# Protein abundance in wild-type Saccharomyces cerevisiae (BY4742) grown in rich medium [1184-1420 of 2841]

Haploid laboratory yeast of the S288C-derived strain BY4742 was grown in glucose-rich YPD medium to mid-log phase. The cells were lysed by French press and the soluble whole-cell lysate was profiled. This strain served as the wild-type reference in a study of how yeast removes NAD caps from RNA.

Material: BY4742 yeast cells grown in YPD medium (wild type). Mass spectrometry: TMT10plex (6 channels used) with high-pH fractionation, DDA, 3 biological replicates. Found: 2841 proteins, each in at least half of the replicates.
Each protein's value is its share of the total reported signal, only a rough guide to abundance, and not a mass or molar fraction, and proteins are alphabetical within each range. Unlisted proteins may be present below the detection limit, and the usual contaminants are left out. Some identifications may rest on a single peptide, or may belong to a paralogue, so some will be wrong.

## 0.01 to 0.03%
Gene name	Protein name
AAC3	ADP,ATP carrier protein 3
ABZ1	Aminodeoxychorismate synthase
AGE2	ADP-ribosylation factor GTPase-activating protein effector protein 2
AI1	Putative COX1/OXI3 intron 1 protein
AIM41	Altered inheritance of mitochondria protein 41, mitochondrial
AIM45	Probable electron transfer flavoprotein subunit alpha, mitochondrial
ALB1	Ribosome biogenesis protein ALB1
ARG82	Inositol polyphosphate multikinase
ARH1	Probable NADPH:adrenodoxin oxidoreductase, mitochondrial
ARP5	Actin-related protein 5
ARP7	Actin-related protein 7
ARP9	Actin-like protein ARP9
AST1	Protein AST1
ATE1	Arginyl-tRNA--protein transferase 1
ATG42	Vacuolar serine-type carboxypeptidase ATG42
ATP7	ATP synthase subunit d, mitochondrial
BDF1	Bromodomain-containing factor 1
BEM2	GTPase-activating protein BEM2/IPL2
BET4	Geranylgeranyl transferase type-2 subunit alpha
BIO2	Biotin synthase, mitochondrial
BMS1	Ribosome biogenesis protein BMS1
BNA1	3-hydroxyanthranilate 3,4-dioxygenase
BPL1	Biotin--protein ligase
BRE1	E3 ubiquitin-protein ligase BRE1
BRE5	UBP3-associated protein BRE5
BRO1	Vacuolar-sorting protein BRO1
BRR2	Pre-mRNA-splicing helicase BRR2
BUD3	Bud site selection protein 3
BUG1	Binder of USO1 and GRH1 protein 1
CCP1	Cytochrome c peroxidase, mitochondrial
CDC11	Cell division control protein 11
CDC28	Cyclin-dependent kinase 1
CGI121	EKC/KEOPS complex subunit CGI121
CIR2	Probable electron transfer flavoprotein-ubiquinone oxidoreductase, mitochondrial
CMP2	Serine/threonine-protein phosphatase 2B catalytic subunit A2
CMS1	Protein CMS1
COG6	Conserved oligomeric Golgi complex subunit 6
COX6	Cytochrome c oxidase subunit 6, mitochondrial
CPR5	Peptidyl-prolyl cis-trans isomerase D
CPR7	Peptidyl-prolyl cis-trans isomerase CYP7
CSS1	Secreted protein CSS1
CTK1	CTD kinase subunit alpha
CTO1	Cold tolerance protein 1
DDI1	DNA damage-inducible protein 1
DOS2	Protein DOS2
DPH6	Diphthine--ammonia ligase
DPM1	Dolichol-phosphate mannosyltransferase
DUS4	tRNA-dihydrouridine(20a/20b) synthase [NAD(P)+]
EFM1	Protein-lysine N-methyltransferase EFM1
EMP24	Endosomal protein P24B
EMP70	Transmembrane 9 superfamily member 1
END3	Actin cytoskeleton-regulatory complex protein END3
ENT1	Epsin-1
ERG1	Squalene epoxidase ERG1
ERG12	Mevalonate kinase
ERG27	3-keto-steroid reductase ERG27
ERP1	Protein ERP1
ESF2	Pre-rRNA-processing protein ESF2
FBP26	Fructose-2,6-bisphosphatase
FMP52	Protein FMP52, mitochondrial
FOL3	Dihydrofolate synthetase
GAR1	H/ACA ribonucleoprotein complex subunit GAR1
GCD10	tRNA (adenine(58)-N(1))-methyltransferase non-catalytic subunit TRM6
GCD14	tRNA (adenine(58)-N(1))-methyltransferase catalytic subunit TRM61
GCN3	Translation initiation factor eIF2B subunit alpha
GEA2	ARF guanine-nucleotide exchange factor 2
GIM3	Prefoldin subunit 4
GIR2	Protein GIR2
GNP1	High-affinity glutamine permease
GPM2	Phosphoglycerate mutase 2
GRX1	Glutaredoxin-1
GTS1	Protein GTS1
HAT1	Histone acetyltransferase type B catalytic subunit
HBT1	Protein HBT1
HDA2	HDA1 complex subunit 2
HGH1	Protein HGH1
HHT1	Histone H3
HIF1	HAT1-interacting factor 1
HOG1	Mitogen-activated protein kinase HOG1
HPR1	THO complex subunit HPR1
HRB1	Serine/arginine (SR)-type shuttling mRNA binding protein HRB1
HSP31	Glutathione-independent glyoxalase HSP31
HTB1	Histone H2B.1
HTB2	Histone H2B.2
HXT3	Low-affinity glucose transporter HXT3
HXT7	High-affinity hexose transporter HXT7
IAH1	Isoamyl acetate-hydrolyzing esterase
IRC24	Benzil reductase ((S)-benzoin forming) IRC24
IST1	Vacuolar protein sorting-associated protein IST1
KAE1	tRNA N6-adenosine threonylcarbamoyltransferase
KEX1	Pheromone-processing carboxypeptidase KEX1
KRE6	Beta-glucan synthesis-associated protein KRE6
KTI12	Protein KTI12
LOC1	60S ribosomal subunit assembly/export protein LOC1
LOS1	Exportin-T
LRP1	Exosome complex protein LRP1
LSM7	LSM complex subunit LSM7
LYS1	Saccharopine dehydrogenase [NAD(+), L-lysine-forming]
MAD1	Spindle assembly checkpoint component MAD1
MAD2	Mitotic spindle checkpoint component MAD2
MAK16	Protein MAK16
MAM3	Protein MAM3
MCM5	Minichromosome maintenance protein 5
MDM38	Mitochondrial distribution and morphology protein 38
MNN2	Alpha-1,2-mannosyltransferase MNN2
MOG1	Nuclear import protein MOG1
MRP2	Small ribosomal subunit protein uS14m
MRP4	Small ribosomal subunit protein uS2m
MRPL17	Large ribosomal subunit protein mL46
MRPS17	Small ribosomal subunit protein uS17m
MRPS28	Small ribosomal subunit protein uS15m
NAB2	Nuclear polyadenylated RNA-binding protein NAB2
NAB3	Nuclear polyadenylated RNA-binding protein 3
NAM9	Small ribosomal subunit protein uS4m
NAR1	Cytosolic Fe-S cluster assembly factor NAR1
NAT3	N-terminal acetyltransferase B complex catalytic subunit NAT3
NDE1	External NADH-ubiquinone oxidoreductase 1, mitochondrial
NHP6A	Non-histone chromosomal protein 6A
NOP16	Nucleolar protein 16
NOT5	General negative regulator of transcription subunit 5
NPY1	NAD-capped RNA hydrolase NPY1
NUM1	Nuclear migration protein NUM1
NUP133	Nucleoporin NUP133
NUP145	Nucleoporin NUP145
PAC10	Prefoldin subunit 3
PDR12	ATP-dependent permease PDR12
PDR16	Phosphatidylinositol transfer protein PDR16
PDS5	Sister chromatid cohesion protein PDS5
PEP1	Vacuolar protein sorting/targeting protein VPS10
PHA2	Probable prephenate dehydratase
PIM1	Lon protease homolog, mitochondrial
POP1	Ribonucleases P/MRP protein subunit POP1
POS5	NADH kinase POS5, mitochondrial
PPA2	Inorganic pyrophosphatase, mitochondrial
PPN1	Endopolyphosphatase
PRC1	Carboxypeptidase Y
PRP8	Pre-mRNA-splicing factor 8
PST1	Cell wall mannoprotein PST1
PTC3	Protein phosphatase 2C homolog 3
PTC7	Protein phosphatase 2C homolog 7, mitochondrial
PYK2	Pyruvate kinase 2
RAM1	Protein farnesyltransferase subunit beta
RAS1	Ras-like protein 1
RBG2	Ribosome-interacting GTPase 2
RBL2	Tubulin-specific chaperone A
REI1	Cytoplasmic 60S subunit biogenesis factor REI1
RFC1	Replication factor C subunit 1
RIM11	Serine/threonine-protein kinase RIM11/MSD1
RIO1	Serine/threonine-protein kinase RIO1
RKM1	Ribosomal lysine N-methyltransferase 1
RKR1	E3 ubiquitin-protein ligase listerin
ROY1	Non-SCF-type F-box protein ROY1
RPB3	DNA-directed RNA polymerase II subunit RPB3
RPC10	DNA-directed RNA polymerases I, II, and III subunit RPABC4
RPL36B	Large ribosomal subunit protein eL36B
RPL40A	Ubiquitin-ribosomal protein eL40A fusion protein
RPL8B	Large ribosomal subunit protein eL8B
RPN14	26S proteasome regulatory subunit RPN14
RPP1A	Large ribosomal subunit protein P1A
RPS29B	Small ribosomal subunit protein uS14B
RRP36	rRNA biogenesis protein RRP36
RRP4	Exosome complex component RRP4
RRP46	Exosome complex component RRP46
RRP6	Exosome complex exonuclease RRP6
RRP8	25S rRNA (adenine(645)-N(1))-methyltransferase
RRS1	Regulator of ribosome biosynthesis
RRT2	Diphthine methyltransferase
RSR1	Ras-related protein RSR1
RTN1	Reticulon-like protein 1
RTS1	Serine/threonine-protein phosphatase 2A 56 kDa regulatory subunit delta isoform
SAP155	SIT4-associating protein SAP155
SAP190	SIT4-associating protein SAP190
SAR1	Small COPII coat GTPase SAR1
SCD6	Protein SCD6
SCW10	Probable family 17 glucosidase SCW10
SDH5	Succinate dehydrogenase assembly factor 2, mitochondrial
SEC16	COPII coat assembly protein SEC16
SEC65	Signal recognition particle subunit SEC65
SET2	Histone-lysine N-methyltransferase, H3 lysine-36 specific
SGN1	RNA-binding protein SGN1
SGT1	Protein SGT1
SHE2	SWI5-dependent HO expression protein 2
SIN3	Transcriptional regulatory protein SIN3
SMT3	Ubiquitin-like protein SMT3
SNF4	5'-AMP-activated protein kinase subunit gamma
SNX3	Sorting nexin-3
SPT15	TATA-box-binding protein
SRP14	Signal recognition particle subunit SRP14
SSB1	Ribosome-associated molecular chaperone SSB1
SSB2	Ribosome-associated molecular chaperone SSB2
SSO2	Protein SSO2
SUB1	RNA polymerase II transcriptional coactivator SUB1
SUI1	Eukaryotic translation initiation factor eIF-1
SWD2	COMPASS component SWD2
SYO1	Synchronized import protein 1
TAE1	Alpha N-terminal protein methyltransferase 1
TAF12	SAGA complex/transcription factor TFIID complex subunit TAF12
TES1	Peroxisomal acyl-coenzyme A thioester hydrolase 1
THO2	THO complex subunit 2
TIF4632	Eukaryotic initiation factor 4F subunit p130
TMA16	Translation machinery-associated protein 16
TOM22	Mitochondrial import receptor subunit TOM22
TOS1	Probable circularly permuted 1,3-beta-glucanase TOS1
TSR3	18S rRNA aminocarboxypropyltransferase
TUB1	Tubulin alpha-1 chain
TUB3	Tubulin alpha-3 chain
TYR1	Prephenate dehydrogenase [NADP(+)]
UGA2	Succinate-semialdehyde dehydrogenase [NADP(+)]
URB1	Nucleolar pre-ribosomal-associated protein 1
URH1	Uridine nucleosidase
UTP15	U3 small nucleolar RNA-associated protein 15
UTP9	U3 small nucleolar RNA-associated protein 9
VAC8	Vacuolar protein 8
VOA1	V0 assembly protein 1
VPS27	Vacuolar protein sorting-associated protein 27
VPS5	Vacuolar protein sorting-associated protein 5
VPS75	Vacuolar protein sorting-associated protein 75
VPS9	Vacuolar protein sorting-associated protein 9
VTC2	Vacuolar transporter chaperone complex subunit 2
WTM2	Transcriptional modulator WTM2
XKS1	Xylulose kinase
YBL028C	UPF0642 protein YBL028C
YBR242W	5'-deoxynucleotidase YBR242W
YBT1	ATP-dependent bile acid permease
YER152C	Uncharacterized protein YER152C
YGK1	5'-deoxynucleotidase YGK1
YJL045W	Succinate dehydrogenase [ubiquinone] flavoprotein subunit 2, mitochondrial
YJL068C	S-formylglutathione hydrolase
YLR225C	Uncharacterized SVF1-like protein YLR225C
YLR419W	Putative ATP-dependent RNA helicase YLR419W
YML079W	Uncharacterized protein YML079W
YML082W	Putative cystathionine gamma-synthase YML082W
YMR130W	Uncharacterized protein YMR130W
YNL040W	Putative alanyl-tRNA editing protein alaX
YOR111W	dTTP/UTP pyrophosphatase
YPP1	Cargo-transport protein YPP1
YUH1	Ubiquitin carboxyl-terminal hydrolase YUH1